**Whole-cell proteome of the human MM6 monocytic leukemia cell line (rows 1–370 of 5927)**

MM6 cells, a human monocytic acute myeloid leukemia line, were cultured and lysed whole for label-free shotgun proteomics. They were one line in a panel of AML cell lines profiled to compare protein landscapes across leukemia subtypes.

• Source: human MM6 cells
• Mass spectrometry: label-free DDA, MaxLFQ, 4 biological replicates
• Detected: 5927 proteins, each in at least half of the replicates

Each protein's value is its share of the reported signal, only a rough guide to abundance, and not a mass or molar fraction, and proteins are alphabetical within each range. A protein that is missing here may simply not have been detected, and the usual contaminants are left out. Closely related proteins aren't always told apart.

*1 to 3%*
gene name	accession
ACTG1	P63261
EEF1A1/EEF1A1P5	P68104
P4HB	P07237

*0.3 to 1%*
symbol	accession
ACTN4	O43707
AHNAK	Q09666
ALDOA	P04075
CALR	P27797
CAT	P04040
CFL1	P23528
CLTC	Q00610
EEF2	P13639
ENO1	P06733
FASN	P49327
FLNA	P21333
GAPDH	P04406
H1-2	P16403
H2AC18/H2AC20	Q6FI13
H2BC4/H2BC12/H2BC12L/…	P62807
H4C1	P62805
HNRNPA2B1	P22626
HNRNPK	P61978
HNRNPU	Q00839
HSP90AA1	P07900
HSP90AB1	P08238
HSPA5	P11021
HSPA8	P11142
HSPD1	P10809
LCP1	P13796
LDHA	P00338
MSN	P26038
NCL	P19338
PDIA3	P30101
PGK1	P00558
PKM	P14618
PPIA	P62937
PRDX1	Q06830
PRKDC	P78527
S100A9	P06702
TUBA1B	P68363
TUBB	P07437
VIM	P08670

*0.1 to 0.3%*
gene name	accession
ACLY	P53396
ACTN1	P12814
ACTR3	P61158
AK2	P54819
ANP32A	P39687
ANXA2/ANXA2P2	P07355
ATP5F1A	P25705
ATP5F1B	P06576
CALM1	E7EMB3
CANX	P27824
CAP1	Q01518
CAPG	P40121
CCT2	P78371
CCT3	P49368
CCT4	P50991
CCT5	P48643
CCT6A	P40227
CCT8	P50990
CLIC1	O00299
CSE1L	P55060
CTSG	P08311
DDX21	Q9NR30
DDX39B	Q13838
DDX5	P17844
DHX9	Q08211
DYNC1H1	Q14204
EEF1B2	P24534
EEF1D	P29692
EEF1G	P26641
EIF3A	Q14152
EIF4A1	P60842
EIF4G1	Q04637
EPRS1	P07814
FABP5	Q01469
FLNB	O75369
GANAB	Q14697
GCN1	Q92616
GPI	P06744
GSTP1	P09211
H1-5	P16401
H3C15	Q71DI3
HADHA	P40939
HMGB1/HMGB1P1	P09429
HNRNPA1	P09651
HNRNPA3	P51991
HNRNPC	P07910
HNRNPD	Q14103
HNRNPH1	P31943
HNRNPL	P14866
HNRNPM	P52272
HNRNPR	O43390
HSP90B1	P14625
HSPA1A	V9GZ37
HSPA4	P34932
HSPA9	P38646
HSPB1	P04792
HSPH1	Q92598
IDH1	O75874
ILF3	Q12906
IMMT	Q16891
IMPDH2	P12268
IPO5	O00410
IQGAP1	P46940
ITGB2	P05107
KHSRP	Q92945
KPNB1	Q14974
LDHB	P07195
LGALS1	P09382
LMNB1	P20700
LRPPRC	P42704
MATR3	A8MXP9
MCM6	Q14566
MDH1	P40925
MDH2	P40926
MOB4	Q9Y3A3
MTHFD1	P11586
MYH9	P35579
NME2	P22392
NPM1	P06748
PABPC1	P11940
PARK7	Q99497
PARP1	P09874
PCBP1	Q15365
PDIA4	P13667
PDIA6	Q15084
PFN1	P07737
PGAM1	P18669
PGD	P52209
PPIB	P23284
PPP2R1A	P30153
PRDX2	P32119
PRDX3	P30048
PRDX6	P30041
PTBP1	P26599
RACK1	P63244
RAN	P62826
RBBP4	Q09028
RPL10A	P62906
RPL11	P62913
RPL15	P61313
RPL3	P39023
RPL4	P36578
RPL6	Q02878
RPL7A	P62424
RPL8	P62917
RPLP0/RPLP0P6	P05388
RPN1	P04843
RPS18	P62269
RPS19	P39019
RPS2	P15880
RPS27A	P62979
RPS3	P23396
RPS3A	P61247
RPS4X	P62701
RPS9	P46781
S100A11	P31949
S100A8	P05109
SERBP1	Q8NC51
SFPQ	P23246
SLC25A6	P12236
SND1	Q7KZF4
SNRNP200	O75643
SPTAN1	Q13813
STIP1	P31948
STMN1	P16949
SYNCRIP	O60506
TAGLN2	P37802
TALDO1	P37837
TCP1	P17987
TKT	P29401
TLN1	Q9Y490
TMSB4X	P62328
TPI1	P60174
TPM3	P06753
TRIM28	Q13263
TUFM	P49411
TXNDC5	Q8NBS9
UBA1	P22314
VCP	P55072
XRCC5	P13010
XRCC6	P12956
YARS1	P54577
YWHAE	P62258
YWHAZ	P63104

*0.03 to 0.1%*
gene	accession
ACAT1	P24752
ACTR2	P61160
AHCY	P23526
ANXA5	P08758
ANXA6	E5RK69
APEX1	P27695
ARF1	P84077
ARHGDIA	P52565
ARHGDIB	P52566
ARPC1B	O15143
ARPC2	O15144
ATIC	P31939
ATP1A1	P05023
B2M	P61769
BCLAF1	Q9NYF8
CACYBP	Q9HB71
CAD	P27708
CAPRIN1	Q14444
CAPZB	P47756
CBR1	P16152
CCT7	Q99832
CDC42	P60953
CHD4	Q14839
CNDP2	Q96KP4
COPA	P53621
COPB1	P53618
COPG1	Q9Y678
CSTB	P04080
DARS1	P14868
DDOST	P39656
DDX3X	O00571
DHX15	O43143
DNAJA1	P31689
ECH1	Q13011
EFTUD2	Q15029
EIF3B	P55884
EIF3C/EIF3CL	Q99613
EIF5A/EIF5AL1	P63241
EIF5B	O60841
EPB41L3	Q9Y2J2
ERP29	P30040
ETFA	P13804
EZR	P15311
FH	P07954
GART	P22102
GATD3	P0DPI2
GDI2	P50395
GMPS	P49915
GRB2	P62993
GSPT1	P15170
GSTO1	P78417
GTF2I	P78347
H2AZ2/H2AZ1	Q71UI9
HADHB	P55084
HDGF	P51858
HDLBP	Q00341
HLA-A	P04439
HMGB2	P26583
HNRNPA0	Q13151
HNRNPDL	O14979
HNRNPF	P52597
HSPE1	P61604
HUWE1	Q7Z6Z7
HYOU1	Q9Y4L1
IARS1	P41252
IDH2	P48735
ILF2	Q12905
IPO4	Q8TEX9
IPO7	O95373
ITGAL	P20701
KHDRBS1	Q07666
LAP3	P28838
LMNA	P02545
LONP1	P36776
LRPAP1	P30533
LRRC59	Q96AG4
LYZ	P61626
MCM2	P49736
MCM3	P25205
MCM4	P33991
MCM5	P33992
MCM7	P33993
MYL6	P60660
MYO1G	B0I1T2
NAA15	Q9BXJ9
NASP	P49321
NOLC1	Q14978
NONO	Q15233
NUDC	Q9Y266
NUMA1	Q14980
OLA1	Q9NTK5
PA2G4	Q9UQ80
PAICS	P22234
PAK2	Q13177
PCBP2	Q15366
PCNA	P12004
PDCD6IP	Q8WUM4
PEBP1	P30086
PFKL	P17858
PHB1	P35232
PLEC	Q15149
PLIN3	O60664
PNP	P00491
PPA1	Q15181
PPP1CA	P62136
PRKCSH	P14314
PRPF8	Q6P2Q9
PSMA5	P28066
PSMD2	Q13200
PSME1	Q06323
PTGES3	Q15185
PTMA	P06454
PYGL	P06737
QARS1	P47897
RAB1A	P62820
RAB7A	P51149
RAC2	P15153
RANBP2	P49792
RBBP7	Q16576
RBMX	P38159
RCC2	Q9P258
RHOA	P61586
RNH1	P13489
RNPEP	Q9H4A4
RPL10	P27635
RPL12	P30050
RPL13	P26373
RPL17	P18621
RPL18	Q07020
RPL23	P62829
RPL23A	P62750
RPL24	P83731
RPL26	P61254
RPL27A	P46776
RPL5	P46777
RPL7	P18124
RPLP2	P05387
RPN2	P04844
RPS10-NUDT3	S4R435
RPS11	P62280
RPS12	P25398
RPS13	P62277
RPS15A	P62244
RPS16	P62249
RPS17	P08708
RPS20	P60866
RPS25	P62851
RPS27	P42677
RPS5	P46782
RPS6	P62753
RPS7	P62081
RPS8	P62241
RPSA	P08865
RUVBL1	Q9Y265
SERPINB1	P30740
SET	Q01105
SF3B1	O75533
SF3B2	Q13435
SF3B3	Q15393
SHMT2	P34897
SPTBN1	Q01082
SRRT	Q9BXP5
SRSF1	Q07955
SRSF3	P84103
SRSF7	Q16629
SSB	P05455
SUPT16H	Q9Y5B9
THRAP3	Q9Y2W1
TNPO1	Q92973
TOP1	P11387
TOP2B	Q02880
TPP2	P29144
TPR	P12270
TPT1	P13693
TUBB4B	P68371
TXN	P10599
UNC13D	Q70J99
VARS1	P26640
VCL	P18206
VDAC2	P45880
WDR1	O75083
XPO1	O14980
YBX1	P67809
YWHAB	P31946
YWHAG	P61981

The myeloid alarmin S100-A9 ranks among the abundant proteins, fitting a monocytic line. Fatty acid synthase is also prominent, next to the usual glycolytic enzymes, chaperones and cytoskeletal proteins.